## Effect of a prior heat shock on Saccharomyces cerevisiae starved of glucose for 1 h under antimycin A

Budding yeast were heat-shocked at 42 °C for 30 minutes and allowed to recover at 30 °C, then moved to glucose-free medium containing the respiration inhibitor antimycin A for one hour. They are compared with antimycin-treated starved cells that were not heat-shocked. The study asks whether inducing the stress response beforehand can substitute for respiration during entry into quiescence.

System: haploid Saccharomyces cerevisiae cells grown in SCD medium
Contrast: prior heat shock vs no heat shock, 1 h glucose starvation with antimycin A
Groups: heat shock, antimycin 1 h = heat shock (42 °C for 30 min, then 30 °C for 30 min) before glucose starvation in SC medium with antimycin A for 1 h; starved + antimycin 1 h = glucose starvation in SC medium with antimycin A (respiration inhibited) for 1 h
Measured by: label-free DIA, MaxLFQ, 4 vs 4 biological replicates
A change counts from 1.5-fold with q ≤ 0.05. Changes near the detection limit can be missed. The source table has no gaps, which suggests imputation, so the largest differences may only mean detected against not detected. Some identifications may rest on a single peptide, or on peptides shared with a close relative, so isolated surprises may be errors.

Of 3308 proteins tested, 199 were higher and 94 lower in “heat shock, antimycin 1 h” than in “starved + antimycin 1 h”.

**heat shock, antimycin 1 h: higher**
SSA4 Heat shock protein SSA4	57-fold
HSP30 30 kDa heat shock protein	39-fold
HSP26 Heat shock protein 26	38-fold
ALD3 Aldehyde dehydrogenase [NAD(P)+] 2	18-fold
FMP45 SUR7 family protein FMP45	17-fold
HSP104 Heat shock protein 104	9.9-fold
YNR034W-A Uncharacterized protein YNR034W-A	9.1-fold
HSP12 12 kDa heat shock protein	8.9-fold
RGI1	8.5-fold
BNA2 Indoleamine 2,3-dioxygenase	8.1-fold
BTN2 Protein BTN2	7.7-fold
GND2 6-phosphogluconate dehydrogenase, decarboxylating 2	7.7-fold
CTT1	7.3-fold
HSP42 Heat shock protein 42	6.9-fold
HSP82 ATP-dependent molecular chaperone HSP82	5.9-fold
SOL4 6-phosphogluconolactonase 4	5.9-fold
PGM2 Phosphoglucomutase 2	5.5-fold
HSP78 Heat shock protein 78, mitochondrial	5.4-fold
RTC3 Restriction of telomere capping protein 3	5.3-fold
YNL194C Uncharacterized plasma membrane protein YNL194C	5.2-fold
TKL2 Transketolase 2	4.9-fold
STF2 ATPase-stabilizing factor 15 kDa protein	4.5-fold
FES1 Hsp70 nucleotide exchange factor FES1	4.5-fold
SSA3 Heat shock protein SSA3	4.3-fold
GRE3 NADPH-dependent aldose reductase GRE3	4.1-fold
TMC1 AN1-type zinc finger protein TMC1	4-fold
HXT5 Probable glucose transporter HXT5	3.9-fold
TSL1 Trehalose synthase complex regulatory subunit TSL1	3.8-fold
CYC7 Cytochrome c isoform 2	3.8-fold
APJ1 J domain-containing protein APJ1	3.7-fold
OYE3 NADPH dehydrogenase 3	3.6-fold
YGR201C Putative elongation factor 1 gamma homolog	3.5-fold
HSP31 Glutathione-independent glyoxalase HSP31	3.4-fold
UMP1 Proteasome maturation factor UMP1	3.3-fold
FMP16 Protein FMP16, mitochondrial	3.3-fold
TFS1 Carboxypeptidase Y inhibitor	3.2-fold
TMA10 Translation machinery-associated protein 10	3.2-fold
DCS2 Inactive diphosphatase DCS2	3.1-fold
UGA2 Succinate-semialdehyde dehydrogenase [NADP(+)]	3.1-fold
AIM17 Probable oxidoreductase AIM17	3-fold
YGR127W Uncharacterized protein YGR127W	3-fold
RTN2 Reticulon-like protein 2	2.9-fold
TSA2 Peroxiredoxin TSA2	2.9-fold
YGR250C Uncharacterized RNA-binding protein YGR250C	2.9-fold
GPM2 Phosphoglycerate mutase 2	2.8-fold
THI20 Hydroxymethylpyrimidine/phosphomethylpyrimidine kinase THI20	2.8-fold
YOR289W Uncharacterized protein YOR289W	2.7-fold
PIN3 [PSI+] inducibility protein 3	2.7-fold
CPR6 Peptidyl-prolyl cis-trans isomerase CPR6	2.6-fold
YKL091C CRAL-TRIO domain-containing protein YKL091C	2.6-fold
RAF1 Trans-acting factor D	2.6-fold
YHR138C Uncharacterized protein YHR138C	2.6-fold
IGD1 Inhibitor of glycogen debranching 1	2.6-fold
MAG1 DNA-3-methyladenine glycosylase	2.6-fold
YMR090W UPF0659 protein YMR090W	2.6-fold
GCY1 Glycerol 2-dehydrogenase (NADP(+))	2.5-fold
IKS1 Probable serine/threonine-protein kinase IKS1	2.5-fold
PAI3 Protease A inhibitor 3	2.5-fold
AMS1 Alpha-mannosidase	2.5-fold
NQM1 Transaldolase NQM1	2.4-fold
KAR2 Endoplasmic reticulum chaperone BiP	2.4-fold
TDH1 Glyceraldehyde-3-phosphate dehydrogenase 1	2.4-fold
UIP4 ULP1-interacting protein 4	2.4-fold
GLO1 Glyoxalase I	2.3-fold
SIS1 Protein SIS1	2.3-fold
ALD2	2.3-fold
ICL2 Mitochondrial 2-methylisocitrate lyase ICL2	2.3-fold
NTH1 Cytosolic neutral trehalase	2.3-fold
PUT1 Proline dehydrogenase, mitochondrial	2.2-fold
ERO1 Endoplasmic oxidoreductin-1	2.2-fold
YPR127W Putative pyridoxal reductase	2.2-fold
CUZ1 CDC48-associated ubiquitin-like/zinc finger protein 1	2.2-fold
YJR096W Uncharacterized oxidoreductase YJR096W	2.2-fold
YBR053C Uncharacterized protein YBR053C	2.2-fold
SDS24	2.2-fold
SPS19 Peroxisomal 2,4-dienoyl-CoA reductase SPS19 [(3E)-enoyl-CoA-producing]	2.2-fold
SSE2 Heat shock protein homolog SSE2	2.1-fold
OPI10 Protein OPI10	2.1-fold
PNC1 Nicotinamidase	2.1-fold
YDR476C Uncharacterized protein YDR476C	2.1-fold
PHM7 Phosphate metabolism protein 7	2.1-fold
ADD37 Alpha1-proteinase inhibitor-degradation deficient protein 37	2.1-fold
YDL124W NADPH-dependent alpha-keto amide reductase	2.1-fold
MSC1 Meiotic sister chromatid recombination protein 1	2.1-fold
ACS1 Acetyl-coenzyme A synthetase 1	2.1-fold
STR3 Cystathionine beta-lyase	2.1-fold
THI6 Thiamine biosynthetic bifunctional enzyme	2-fold
YRO2 Protein YRO2	2-fold
HXK1 Hexokinase-1	2-fold
YHR112C Uncharacterized trans-sulfuration enzyme YHR112C	2-fold
SNZ1 Pyridoxal 5'-phosphate synthase subunit SNZ1	2-fold
HBN1 Putative nitroreductase HBN1	1.9-fold
YSP3 Subtilisin-like protease 3	1.9-fold
DIA1 Protein DIA1	1.9-fold
SIL1 Nucleotide exchange factor SIL1	1.9-fold
YLR177W Uncharacterized protein YLR177W	1.9-fold
MBF1 Multiprotein-bridging factor 1	1.9-fold
ATG8	1.9-fold
CPR2 Peptidyl-prolyl cis-trans isomerase B	1.9-fold
TPS1 Alpha,alpha-trehalose-phosphate synthase [UDP-forming] 56 kDa subunit	1.9-fold
SSA1 Heat shock protein SSA1	1.9-fold
UGA1 4-aminobutyrate aminotransferase	1.9-fold
MCD4 GPI ethanolamine phosphate transferase 1	1.9-fold
APE1 Vacuolar aminopeptidase 1	1.9-fold
BNA6 Nicotinate-nucleotide pyrophosphorylase [carboxylating]	1.9-fold
TPO4 Polyamine transporter 4	1.9-fold
ZPR1 Zinc finger chaperone ZPR1	1.9-fold
GCV1 Aminomethyltransferase, mitochondrial	1.9-fold
GLK1 Glucokinase-1	1.9-fold
OM45 Mitochondrial outer membrane protein OM45	1.8-fold
YMR196W Uncharacterized protein YMR196W	1.8-fold
PRE2 Proteasome subunit beta type-5	1.8-fold
OAC1 Mitochondrial oxaloacetate transport protein	1.8-fold
GDB1 Glycogen debranching enzyme	1.8-fold
PRD1 Saccharolysin	1.8-fold
SRB2 Mediator of RNA polymerase II transcription subunit 20	1.8-fold
TSA1 Peroxiredoxin TSA1	1.8-fold
ECM29 Proteasome component ECM29	1.8-fold
PRE1 Proteasome subunit beta type-4	1.8-fold
YDL144C Uncharacterized protein YDL144C	1.8-fold
EMI2 Putative glucokinase-2	1.8-fold
RER2 Dehydrodolichyl diphosphate synthase complex subunit RER2	1.8-fold
CAF40 Protein CAF40	1.8-fold
RPN14 26S proteasome regulatory subunit RPN14	1.8-fold
PHO86 Inorganic phosphate transporter PHO86	1.8-fold
MPD1 Protein disulfide-isomerase MPD1	1.7-fold
PRE5 Proteasome subunit alpha type-6	1.7-fold
GAD1 Glutamate decarboxylase	1.7-fold
PYK2 Pyruvate kinase 2	1.7-fold
SED4 Putative guanine nucleotide-exchange factor SED4	1.7-fold
PHO13 4-nitrophenylphosphatase	1.7-fold
GOR1 Glyoxylate reductase 1	1.7-fold
ELP6 Elongator complex protein 6	1.7-fold
MTD1 Methylenetetrahydrofolate dehydrogenase [NAD(+)]	1.7-fold
REP1 Partitioning protein REP1	1.7-fold
MDJ1 DnaJ homolog 1, mitochondrial	1.7-fold
YJR142W Uncharacterized protein YJR142W	1.7-fold
GRE2 NADPH-dependent methylglyoxal reductase GRE2	1.7-fold
ADI1 Acireductone dioxygenase	1.7-fold
ATH1 Periplasmic acid trehalase ATH1	1.7-fold
PRE10 Probable proteasome subunit alpha type-7	1.7-fold
ADE17 Bifunctional purine biosynthesis protein ADE17	1.7-fold
AIP1 Actin-interacting protein 1	1.7-fold
YOR238W Uncharacterized protein YOR238W	1.7-fold
PRE3 Proteasome subunit beta type-1	1.7-fold
PBI2	1.7-fold
FMS1 Polyamine oxidase FMS1	1.7-fold
CWC25 Pre-mRNA-splicing factor CWC25	1.6-fold
YAT1 Putative mitochondrial carnitine O-acetyltransferase	1.6-fold
UFD1 Ubiquitin fusion degradation protein 1	1.6-fold
PRE4 Proteasome subunit beta type-7	1.6-fold
YAP1 AP-1-like transcription factor YAP1	1.6-fold
MSP1 Outer mitochondrial transmembrane helix translocase	1.6-fold
RCN2 Regulator of calcineurin 2	1.6-fold
HYM1 Protein HYM1	1.6-fold
MNS1 Endoplasmic reticulum mannosyl-oligosaccharide 1,2-alpha-mannosidase	1.6-fold
GPH1 Glycogen phosphorylase	1.6-fold
IES4 Ino eighty subunit 4	1.6-fold
PRX1 Peroxiredoxin PRX1, mitochondrial	1.6-fold
YBL055C Deoxyribonuclease Tat-D	1.6-fold
FSH3 Family of serine hydrolases 3	1.6-fold
TGL5 Triacylglycerol lipase 5	1.6-fold
OTU1 Ubiquitin thioesterase OTU1	1.6-fold
ROY1 Non-SCF-type F-box protein ROY1	1.6-fold
RNY1 Ribonuclease T2-like	1.6-fold
DDI1 DNA damage-inducible protein 1	1.6-fold
GRX1 Glutaredoxin-1	1.6-fold
GSY2 Glycogen [starch] synthase isoform 2	1.6-fold
NAS6 Probable 26S proteasome regulatory subunit p28	1.6-fold
PRE6 Proteasome subunit alpha type-4	1.6-fold
MRP8 Uncharacterized protein MRP8	1.6-fold
GLC3 1,4-alpha-glucan-branching enzyme	1.6-fold
PDC5 Pyruvate decarboxylase isozyme 2	1.6-fold
ATG20	1.6-fold
SCL1 Proteasome subunit alpha type-1	1.6-fold
PRE7 Proteasome subunit beta type-6	1.6-fold
GPP2 Glycerol-1-phosphate phosphohydrolase 2	1.6-fold
STP4 Zinc finger protein STP4	1.6-fold
CSC1 Calcium permeable stress-gated cation channel 1	1.6-fold
SLF1 Protein SLF1	1.6-fold
RPN5 26S proteasome regulatory subunit RPN5	1.5-fold
PCL7 PHO85 cyclin-7	1.5-fold
PBN1 Protein PBN1	1.5-fold
VPS21 Vacuolar protein sorting-associated protein 21	1.5-fold
GDH2 NAD-specific glutamate dehydrogenase	1.5-fold
POM33 Pore membrane protein of 33 kDa	1.5-fold
ARA1 D-arabinose dehydrogenase [NAD(P)+] heavy chain	1.5-fold
AHA1 Hsp90 co-chaperone AHA1	1.5-fold
CMK2 Calcium/calmodulin-dependent protein kinase II	1.5-fold
PHO4 Phosphate system positive regulatory protein PHO4	1.5-fold
HUL5 E3 ubiquitin-protein ligase HUL5	1.5-fold
OYE2 NADPH dehydrogenase 2	1.5-fold
PDI1 Protein disulfide-isomerase	1.5-fold
HIS1 ATP phosphoribosyltransferase	1.5-fold
HCH1 Hsp90 co-chaperone HCH1	1.5-fold
GPI16 GPI transamidase component GPI16	1.5-fold
ARO9 Aromatic amino acid aminotransferase 2	1.5-fold
SDS22 Protein phosphatase 1 regulatory subunit SDS22	1.5-fold
YPT6 GTP-binding protein YPT6	1.5-fold

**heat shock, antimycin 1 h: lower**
CCW14 Covalently-linked cell wall protein 14	7.8-fold
UTR2 Congo red hypersensitive protein 2	7.3-fold
BAP3 Valine amino-acid permease	3.8-fold
ITR1 Myo-inositol transporter 1	3.8-fold
RPP2A Large ribosomal subunit protein P2A	3.6-fold
ZRT1 Zinc-regulated transporter 1	3.5-fold
RPL14B Large ribosomal subunit protein eL14B	3.3-fold
CTS1 Endochitinase	3.1-fold
STE2	3.1-fold
AIM41	3-fold
VHT1 Vitamin H transporter	2.9-fold
YBL028C UPF0642 protein YBL028C	2.8-fold
DIP5 Dicarboxylic amino acid permease	2.8-fold
PTR2 Peptide transporter PTR2	2.6-fold
RPL27A Large ribosomal subunit protein eL27A	2.6-fold
INA1	2.5-fold
GAS5 1,3-beta-glucanosyltransferase GAS5	2.5-fold
ZPS1 Protein ZPS1	2.5-fold
LYP1 Lysine-specific permease	2.5-fold
SPE1 Ornithine decarboxylase	2.4-fold
AIM18	2.3-fold
ATO3 Ammonia transport outward protein 3	2.3-fold
GNP1 High-affinity glutamine permease	2.2-fold
CWP1 Cell wall protein CWP1	2.1-fold
YML119W Uncharacterized protein YML119W	2.1-fold
BAR1 Barrierpepsin	2.1-fold
SAM3 S-adenosylmethionine permease SAM3	2-fold
COX12 Cytochrome c oxidase subunit 12, mitochondrial	2-fold
FET4 Low-affinity Fe(2+) transport protein	2-fold
ATP19 ATP synthase subunit K, mitochondrial	2-fold
TRM112 Multifunctional methyltransferase subunit TRM112	2-fold
MRPS12 Small ribosomal subunit protein uS12m	2-fold
LIP1	1.9-fold
FAP7 Adenylate kinase isoenzyme 6 homolog FAP7	1.9-fold
NAM8 Protein NAM8	1.9-fold
AST1 Protein AST1	1.9-fold
ASH1 Transcriptional regulatory protein ASH1	1.9-fold
HNM1 Choline transporter	1.9-fold
HXT1 Low-affinity glucose transporter HXT1	1.9-fold
GAS3 Probable 1,3-beta-glucanosyltransferase GAS3	1.9-fold
GAS1 1,3-beta-glucanosyltransferase GAS1	1.9-fold
FSH1 Family of serine hydrolases 1	1.8-fold
PIR1	1.8-fold
FCY2 Purine-cytosine permease FCY2	1.8-fold
KEX2 Kexin	1.8-fold
YPR063C Uncharacterized protein YPR063C	1.8-fold
SCW4 Probable family 17 glucosidase SCW4	1.8-fold
GAP1 General amino-acid permease GAP1	1.8-fold
TAT1 Valine/tyrosine/tryptophan amino-acid permease 1	1.8-fold
GDS1 Protein GDS1	1.8-fold
CIS3	1.8-fold
HEM1 5-aminolevulinate synthase, mitochondrial	1.8-fold
YNR066C Uncharacterized membrane glycoprotein YNR066C	1.7-fold
BUD20 Bud site selection protein 20	1.7-fold
TUB3 Tubulin alpha-3 chain	1.7-fold
NIS1	1.7-fold
GAR1 H/ACA ribonucleoprotein complex subunit GAR1	1.7-fold
AIR1 Protein AIR1	1.7-fold
RSM18	1.7-fold
MDS3 Negative regulator of sporulation MDS3	1.7-fold
ODC2 Mitochondrial 2-oxodicarboxylate carrier 2	1.7-fold
ATP17 ATP synthase subunit f, mitochondrial	1.7-fold
RSM19 Small ribosomal subunit protein uS19m	1.7-fold
GDA1 Guanosine-diphosphatase	1.7-fold
YDR514C Uncharacterized protein YDR514C	1.6-fold
MLF3 Protein MLF3	1.6-fold
SCS7 Ceramide very long chain fatty acid hydroxylase SCS7	1.6-fold
MAP1 Methionine aminopeptidase 1	1.6-fold
RSM24 Small ribosomal subunit protein mS35	1.6-fold
ISU1 Iron sulfur cluster assembly protein 1, mitochondrial	1.6-fold
SNL1 HSP70 co-chaperone SNL1	1.6-fold
BCS1 Mitochondrial chaperone BCS1	1.6-fold
TUB1 Tubulin alpha-1 chain	1.6-fold
MRPS16 Small ribosomal subunit protein bS16m	1.6-fold
FKS1 1,3-beta-glucan synthase component FKS1	1.6-fold
SNU56 56 kDa U1 small nuclear ribonucleoprotein component	1.6-fold
SUI1 Eukaryotic translation initiation factor eIF-1	1.6-fold
HIP1 Histidine permease	1.6-fold
CBP6 Cytochrome B pre-mRNA-processing protein 6	1.6-fold
QCR7 Cytochrome b-c1 complex subunit 7, mitochondrial	1.6-fold
ERV1 Mitochondrial FAD-linked sulfhydryl oxidase ERV1	1.6-fold
PHO90 Low-affinity phosphate transporter PHO90	1.5-fold
ADK1	1.5-fold
RNH202 Ribonuclease H2 subunit B	1.5-fold
MRP13 Small ribosomal subunit protein mS27	1.5-fold
MRP17 Small ribosomal subunit protein bS6m	1.5-fold
PET9 ADP,ATP carrier protein 2	1.5-fold
MGM101 Mitochondrial genome maintenance protein MGM101	1.5-fold
YMR31 Alpha-ketoglutarate dehydrogenase subunit 4, mitochondrial	1.5-fold
NHP2 H/ACA ribonucleoprotein complex subunit NHP2	1.5-fold
BRL1 Nucleus export protein BRL1	1.5-fold
MRP51 Small ribosomal subunit protein bS1m	1.5-fold
MRPL19 Large ribosomal subunit protein uL11m	1.5-fold
UBC9 SUMO-conjugating enzyme UBC9	1.5-fold

Chaperones and their cofactors (SSA3, SSA4, HSP26, HSP42, HSP82, HSP104, FES1) rise strongly, together with trehalose and pentose-phosphate enzymes such as TSL1, GND2 and SOL4. Several cell-wall proteins (CCW14, CWP1, UTR2, CTS1, GAS3, GAS5) and some ribosomal proteins are lower.